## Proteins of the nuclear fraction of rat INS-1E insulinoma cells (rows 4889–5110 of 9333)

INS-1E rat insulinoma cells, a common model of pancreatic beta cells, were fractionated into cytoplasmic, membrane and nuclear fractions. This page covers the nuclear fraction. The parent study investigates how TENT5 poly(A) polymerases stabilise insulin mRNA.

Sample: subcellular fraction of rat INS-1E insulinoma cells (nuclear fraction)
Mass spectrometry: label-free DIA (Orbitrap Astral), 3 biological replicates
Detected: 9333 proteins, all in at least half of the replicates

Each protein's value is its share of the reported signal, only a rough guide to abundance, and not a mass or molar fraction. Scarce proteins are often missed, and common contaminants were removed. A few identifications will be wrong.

rank	symbol	accession	description	amount (ppm)
4889	Golim4	A0ABK0LLE8	Golgi integral membrane protein 4	6.4
4890	Itfg2	A0ABK0LWZ2	Integrin alpha FG-GAP repeat containing 2	6.4
4891	Lrp11	F1M753	Low-density lipoprotein receptor-related protein 11	6.4
4892	Ptk2	A0A8I6A8P2	Focal adhesion kinase 1	6.4
4893	Rab23	D3ZRM5	Ras-related protein Rab-23	6.4
4894	Auts2	A0A8I5Y6H6	Activator of transcription and developmental regulator AUTS2	6.4
4895	Dhps	Q6AY53	Deoxyhypusine synthase	6.4
4896	Nars1	F1LPV0	Asparagine--tRNA ligase, cytoplasmic	6.4
4897	Magi3	Q9JK71	Membrane-associated guanylate kinase, WW and PDZ domain-containing protein 3	6.4
4898	Wnk2	A0A8I5ZRK5	non-specific serine/threonine protein kinase	6.4
4899	Lrrc8c	Q498T9	Volume-regulated anion channel subunit LRRC8C	6.4
4900	Map2k2	P36506	Dual specificity mitogen-activated protein kinase kinase 2	6.4
4901	Zwilch	D3ZG58	Protein zwilch	6.4
4902	Gps1	P97834	COP9 signalosome complex subunit 1	6.4
4903	Zfp189	A0A0G2K0C7	Zinc finger protein 189	6.4
4904	Znf513	Q5FWU5	Zinc finger protein 513	6.4
4905	Hbs1l	Q6AXM7	HBS1-like protein	6.4
4906	Hook3	A0A8I6AQA0	Hook microtubule-tethering protein 3	6.4
4907	Rnf123	D3ZXK7	E3 ubiquitin-protein ligase RNF123	6.4
4908	Osbpl11	A6IRL8	Oxysterol-binding protein	6.4
4909	Cnn3	P37397	Calponin-3	6.4
4910	Guf1	D3ZHF8	GTP binding elongation factor GUF1	6.4
4911	Tsen34	A0ABK0L8H2	tRNA-splicing endonuclease subunit Sen34	6.4
4912	Pitpna	P16446	Phosphatidylinositol transfer protein alpha isoform	6.4
4913	Malsu1	D3ZZ37	Mitochondrial assembly of ribosomal large subunit 1	6.4
4914	Pigg	M0R9J2	Phosphatidylinositol glycan anchor biosynthesis, class G	6.3
4915	Cul7	A0A0H2UHP4	Cullin 7	6.3
4916	Wdr62	A0A0G2JZG6	WD repeat domain 62	6.3
4917	Plaa	P54319	Phospholipase A-2-activating protein	6.3
4918	Slc2a1	P11167	Solute carrier family 2, facilitated glucose transporter member 1	6.3
4919	Kif13b	A0ABK0LK29	Kinesin family member 13B	6.3
4920	Znf672	Q642B2	Zinc finger protein 672	6.3
4921	Acsl3	Q63151	Fatty acid CoA ligase Acsl3	6.3
4922	Manbal	A0A8I5ZL12	Mannosidase beta like	6.3
4923	Tmem164	D3ZFX1	Transmembrane protein 164	6.3
4924	Ephx1	P07687	Epoxide hydrolase 1	6.3
4925	AABR07028615.1	A0A8I6B3B1	FERM domain containing 4A	6.3
4926	Trim14	B2RYH2	Trim14 protein	6.3
4927	Synrg	Q9JKC9	Synergin gamma	6.3
4928	Crat	Q704S8	Carnitine O-acetyltransferase	6.3
4929	Lsm10	B2RYU1	U7 snRNA-associated Sm-like protein LSm10	6.3
4930	Sgo2	A0ABK0LTV4	Shugoshin 2	6.3
4931	Nop9	D3ZKI9	NOP9 nucleolar protein	6.3
4932	Tmem167b	D3ZSX4	Protein kish	6.3
4933	Col16a1	A0A8I6A8Q5	Collagen alpha-1(XVI) chain	6.3
4934	Ubl5	A0ABK0LJN3	Ubiquitin-like protein 5	6.3
4935	Cep76	A0A0G2K779	Centrosomal protein of 76 kDa	6.3
4936	Gsk3a	P18265	Glycogen synthase kinase-3 alpha	6.3
4937	Cenpc	E9PSW8	Centromere protein C	6.3
4938	Gprc5b	A0A0G2K4B0	G protein-coupled receptor, class C, group 5, member B	6.3
4939	Zzz3	M0R9X4	Zinc finger, ZZ-type containing 3	6.3
4940	Custos	Q5I034	Protein CUSTOS	6.3
4941	Nectin1	F1LNP8	Nectin-1	6.3
4942	Cyld	Q66H62	Ubiquitin carboxyl-terminal hydrolase CYLD	6.3
4943	Brd8	E9PTN1	Bromodomain-containing protein 8	6.3
4944	Pigm	Q9EQY6	GPI alpha-1,4-mannosyltransferase I, catalytic subunit	6.3
4945	Trim32	Q66H79	E3 ubiquitin-protein ligase TRIM32	6.3
4946	Ntm	A0A8I6AE09	Neurotrimin	6.3
4947	Dpp3	O55096	Dipeptidyl peptidase 3	6.3
4948	Srsf12	A0A8I6A854	Serine and arginine rich splicing factor 12	6.3
4949	Fcho2	D3ZYR1	F-BAR domain only protein 2	6.3
4950	Prcc	A0ABK0L0D6	Proline rich mitotic checkpoint control factor	6.3
4951	Tspan13	Q5FVL6	Tetraspanin-13	6.3
4952	Adam17	Q9Z1K9	Disintegrin and metalloproteinase domain-containing protein 17	6.3
4953	Rell1	A0A8I6AI49	RELT-like 1	6.3
4954	Ppp6r1	A0ABK0M2N7	Protein phosphatase 6, regulatory subunit 1	6.3
4955	Ppp6r3	A0ABK0LZ23	Protein phosphatase 6, regulatory subunit 3	6.2
4956	Sh3glb2	Q5PPJ9	Endophilin-B2	6.2
4957	Qdpr	P11348	Dihydropteridine reductase	6.2
4958	Pola2	O89043	DNA polymerase alpha subunit B	6.2
4959	Zcchc12	Q5HZA3	Zinc finger CCHC domain-containing protein 12	6.2
4960	Fitm2	D3ZWT2	Fat storage-inducing transmembrane protein 2	6.2
4961	Ppp2r3a	D3ZLD7	Protein phosphatase 2, regulatory subunit B'', alpha	6.2
4962	Zfp3	D3ZIG3	Zinc finger protein 3	6.2
4963	Kif1a	F1M4A4	Kinesin-like protein KIF1A	6.2
4964	Hexim1	Q5M9G1	Protein HEXIM1	6.2
4965	Mrps18c	D4A4V1	Glycerol-3-phosphate acyltransferase 3	6.2
4966	Nphp4	G3V9Y6	Nephrocystin 4	6.2
4967	Pan2	Q6IE70	PAN2-PAN3 deadenylation complex catalytic subunit Pan2	6.2
4968	Rtkn	Q6V7V2	Rhotekin	6.2
4969	Fam120c	A0A8I6A052	Family with sequence similarity 120 member C	6.2
4970	Plekha1	A0ABK0M4A9	Pleckstrin homology domain containing A1	6.2
4971	Tprn	Q5XHX2	Taperin	6.2
4972	Cdc42bpa	O54874	Serine/threonine-protein kinase MRCK alpha	6.2
4973	Tbc1d15	A0A8I6A4L6	TBC1 domain family, member 15	6.2
4974	Clcn7	P51799	H(+)/Cl(-) exchange transporter 7	6.2
4975	Ube3c	D3ZHB7	Ubiquitin-protein ligase E3C	6.2
4976	Foxred2	A0ABK0LPK0	FAD-dependent oxidoreductase domain containing 2	6.2
4977	Mmaa	A0ABK0LT57	Metabolism of cobalamin associated A	6.2
4978	Sidt2	D3ZEH5	SID1 transmembrane family member 2	6.2
4979	Ramac	D4AD33	RNA guanine-7 methyltransferase activating subunit	6.2
4980	Tuft1	A0A8I5ZX33	Tuftelin 1	6.2
4981	Phldb1	A0ABK0LXJ5	Pleckstrin homology-like domain, family B, member 1	6.2
4982	Vasp	F7EWC1	Vasodilator-stimulated phosphoprotein	6.2
4983	Selenon	F1LTZ2	Selenoprotein N	6.2
4984	Ass1	P09034	Argininosuccinate synthase	6.2
4985	Mcts1	Q4G009	Malignant T-cell-amplified sequence 1	6.2
4986	Reep3	D4A0H1	Receptor expression-enhancing protein	6.2
4987	Hdgf	Q8VHK7	Hepatoma-derived growth factor	6.2
4988	Sh2b1	M0R617	SH2B adaptor protein 1	6.2
4989	Med27	A0A8I6A9B1	Mediator of RNA polymerase II transcription subunit 27	6.2
4990	Sdsl	A0A6N3IN21	Serine dehydratase-like	6.2
4991	Asap1	A0A0G2K451	ArfGAP with SH3 domain, ankyrin repeat and PH domain 1	6.2
4992	Notch1	Q07008	Neurogenic locus notch homolog protein 1	6.2
4993	Trpc4ap	A6KI52	Transient receptor potential cation channel, subfamily C, member 4 associated protein	6.2
4994	Uri1	A0A8I6A6M3	Protein NNX3	6.2
4995	Ammecr1l	G3V9S2	AMMECR1 like	6.1
4996	Rnf169	A0ABK0M3L9	RING-type E3 ubiquitin transferase	6.1
4997	Dpy19l3	D4A9G5	Dpy-19 like C-mannosyltransferase 3	6.1
4998	Arl3	P37996	ADP-ribosylation factor-like protein 3	6.1
4999	Edem3	A0A8I6AKY3	alpha-1,2-Mannosidase	6.1
5000	Knstrn	Q6AXN6	Small kinetochore-associated protein	6.1
5001	Syap1	F7F350	Synapse-associated protein 1	6.1
5002	Pex1	A0A8I6ALA5	Peroxisomal ATPase PEX1	6.1
5003	Rflnb	Q6AXS9	Refilin-B	6.1
5004	Mapre2	Q3B8Q0	Microtubule-associated protein RP/EB family member 2	6.1
5005	Commd3	Q6P9U3	COMM domain-containing protein 3	6.1
5006	Thbs3	A0A0G2JZH3	Thrombospondin 3	6.1
5007	Cacybp	Q6AYK6	Calcyclin-binding protein	6.1
5008	Mon1b	A0A8I6G3S1	Vacuolar fusion protein MON1 homolog	6.1
5009	Pelo	Q5XIP1	Protein pelota homolog	6.1
5010	Wdr6	Q5XFW6	tRNA (34-2'-O)-methyltransferase regulator WDR6	6.1
5011	Hagh	O35952	Hydroxyacylglutathione hydrolase, mitochondrial	6.1
5012	Fblim1	A0ABK0LP70	Filamin binding LIM protein 1	6.1
5013	Memo1	Q4QQR9	Protein MEMO1	6.1
5014	Psmb7	Q9JHW0	Proteasome subunit beta type-7	6.1
5015	Rsl1	A0A0G2K390	Regulator of sex limited protein 1	6.1
5016	Trip11	D4ABD7	Thyroid hormone receptor interactor 11	6.1
5017	Yju2b	Q32PZ9	Probable splicing factor YJU2B	6.1
5018	Nptxr	O35764	Neuronal pentraxin receptor	6.1
5019	Vstm2b	A0ABK0LXK8	V-set and transmembrane domain containing 2B	6.1
5020	Stk3	A0ABK0LU43	non-specific serine/threonine protein kinase	6.1
5021	Ovol2	A0A8I6GIM7	Ovo-like zinc finger 2	6.1
5022	Triobp	A0A0G2K1P8	TRIO and F-actin binding protein	6.1
5023	Fut11	Q68FV3	GDP-fucose protein O-fucosyltransferase 4	6.1
5024	Itga6	A0A8I6G9S4	Integrin subunit alpha 6	6.1
5025	Patj	F1MAD2	InaD-like protein	6
5026	Taf1c	Q6P773	TATA box-binding protein-associated factor, RNA polymerase I, subunit C	6
5027	Jazf1	A0ABK0LYB3	JAZF zinc finger 1	6
5028	Selenos	Q8VHV8	Selenoprotein S	6
5029	Rex2l2	A0A8I5ZRD4	Reduced expression 2 like 2	6
5030	Setd3	G3V6U9	Actin-histidine N-methyltransferase	6
5031	Txnrd1	O89049	Thioredoxin reductase 1, cytoplasmic	6
5032	Ss18l1	Q91XJ0	Calcium-responsive transcription coactivator	6
5033	Tep1	A0A0G2JT33	Telomerase protein component 1	6
5034	Pdcd2	P47816	Programmed cell death protein 2	6
5035	Acsf3	D3ZUX7	Acyl-CoA synthetase family member 3	6
5036	Anks3	Q5M9H0	Ankyrin repeat and SAM domain-containing protein 3	6
5037	Rnf216	A0ABK0L925	Ring finger protein 216	6
5038	Slc38a7	Q6JWR2	Sodium-coupled neutral amino acid transporter 7	6
5039	Tctn1	A0ABK0M228	Tectonic family member 1	6
5040	Gap43	P07936	Neuromodulin	6
5041	Gxylt1	Q6GX83	Glucoside xylosyltransferase 1	6
5042	Chmp4b	A0A8I5ZP83	Charged multivesicular body protein 4B	6
5043	D2hgdh	P84850	D-2-hydroxyglutarate dehydrogenase, mitochondrial	6
5044	Xrcc1	Q9ESZ0	DNA repair protein XRCC1	6
5045	Ndc80	A0A0G2K254	Kinetochore protein NDC80	6
5046	Map7d2	A0A8I5ZJE8	MAP7 domain containing 2	6
5047	Man1b1	B2GUY0	Endoplasmic reticulum mannosyl-oligosaccharide 1,2-alpha-mannosidase	6
5048	Ankrd28	A0A8I5Y6T8	Ankyrin repeat domain 28	6
5049	Lgals8	A0A8I6AHL3	Galectin	6
5050	Fkbp3	A0A8I6AGJ8	peptidylprolyl isomerase	6
5051	Foxp1	Q498D1	Forkhead box protein P1	6
5052	Ldlrap1	A0ABK0LGJ2	Low density lipoprotein receptor adapter protein 1	6
5053	B9d1	P0C5J2	B9 domain-containing protein 1	6
5054	Tap1	P36370	Antigen peptide transporter 1	6
5055	Fra10ac1	A0ABK0M0J9	FRA10A associated CGG repeat 1	6
5056	Lrrc8b	D4A758	Leucine rich repeat containing 8 VRAC subunit B	6
5057	Cep97	D4AC95	Centrosomal protein of 97 kDa	6
5058	Phka1	A0A096MJF7	Phosphorylase b kinase regulatory subunit	6
5059	Fmc1	Q4G012	Protein FMC1 homolog	5.9
5060	Gch1	P22288	GTP cyclohydrolase 1	5.9
5061	Grk6	A0ABK0L927	G protein-coupled receptor kinase	5.9
5062	Cacna2d3	Q8CFG5	Voltage-dependent calcium channel subunit alpha-2/delta-3	5.9
5063	Pcsk5	P41413	Proprotein convertase subtilisin/kexin type 5	5.9
5064	Pdlim4	P36202	PDZ and LIM domain protein 4	5.9
5065	Ncs1	P62168	Neuronal calcium sensor 1	5.9
5066	Sesn2	B2GUV6	Sestrin 2	5.9
5067	Cops3	Q68FW9	COP9 signalosome complex subunit 3	5.9
5068	Sirt2	A0A8I5ZQA3	NAD-dependent protein deacetylase	5.9
5069	Hmgcr	P51639	3-hydroxy-3-methylglutaryl-coenzyme A reductase	5.9
5070	Dnlz	D3ZWJ1	DNL-type zinc finger	5.9
5071	Dynlt2b	D4ADI6	Dynein light chain Tctex-type 2B	5.9
5072	Pdap1	Q62785	28 kDa heat- and acid-stable phosphoprotein	5.9
5073	Huwe1	E9PSZ5	HECT-type E3 ubiquitin transferase	5.9
5074	Tmem168	Q5PQM0	Transmembrane protein 168	5.9
5075	Cmip	A0A0G2JYB9	C-Maf-inducing protein	5.9
5076	Vps28	B5DEN9	Vacuolar protein sorting-associated protein 28 homolog	5.9
5077	Mex3a	A0A1B0GWR7	Mex-3 RNA binding family member A	5.9
5078	Ghdc	D3ZX06	GH3 domain containing	5.9
5079	R3hdm1	A0A8I5ZLR3	R3H domain containing 1	5.9
5080	Tle5	P63003	TLE family member 5	5.9
5081	Fbxo3	D4ABP9	F-box only protein 3	5.8
5082	Rab36	A0ABK0L3X9	RAB36, member RAS oncogene family	5.8
5083	Usp4	B2GUZ1	Ubiquitin carboxyl-terminal hydrolase 4	5.8
5084	Shc2	O70142	SHC-transforming protein 2	5.8
5085	Desi1	Q4KM30	Desumoylating isopeptidase 1	5.8
5086	Mrgbp	G3V751	MRG domain binding protein	5.8
5087	C7h8orf33	D3ZDG0	Similar to human chromosome 8 open reading frame 33	5.8
5088	Bbs2	A0A8I6A3J2	Bardet-Biedl syndrome 2 protein homolog	5.8
5089	Eif1b	A0A8I5ZL75	Eukaryotic translation initiation factor 1B	5.8
5090	Mus81	Q4KM32	Structure-specific endonuclease subunit MUS81	5.8
5091	Acot7	Q64559	Cytosolic acyl coenzyme A thioester hydrolase	5.8
5092	Pgm1	A0ABZ3NNE4	Phosphoglucomutase-1	5.8
5093	Ttc3	A0A8I6A4G2	RING-type E3 ubiquitin transferase	5.8
5094	Dbi	P11030	Acyl-CoA-binding protein	5.8
5095	Arhgap23	F1M2D4	Rho GTPase activating protein 23	5.8
5096	Atg5	Q3MQ06	Autophagy protein 5	5.8
5097	Sumf1	D4A7I8	Formylglycine-generating enzyme	5.8
5098	Snap29	F7FPA1	Synaptosomal-associated protein 29	5.8
5099	Dnajc19	A0A8I6A0C7	Mitochondrial import inner membrane translocase subunit TIM14	5.8
5100	Nedd4	A0A8I5ZLT5	E3 ubiquitin-protein ligase	5.8
5101	Cntrl	A0A1B0GWU0	Centriolin	5.8
5102	Gon4l	Q535K8	GON-4-like protein	5.8
5103	Pi4kb	O08561	Phosphatidylinositol 4-kinase beta	5.8
5104	Esco2	A0A096MJS9	Establishment of sister chromatid cohesion N-acetyltransferase 2	5.8
5105	Scamp2	A0A8I6GL39	Secretory carrier-associated membrane protein	5.8
5106	Cog6	Q68FP9	Conserved oligomeric Golgi complex subunit 6	5.8
5107	Kcnh2	F1LN86	Voltage-gated inwardly rectifying potassium channel KCNH2	5.8
5108	Cbr4	Q7TS56	3-oxoacyl-[acyl-carrier-protein] reductase	5.7
5109	Me1	P13697	NADP-dependent malic enzyme	5.7
5110	Rttn	A0A096MJA7	Rotatin	5.7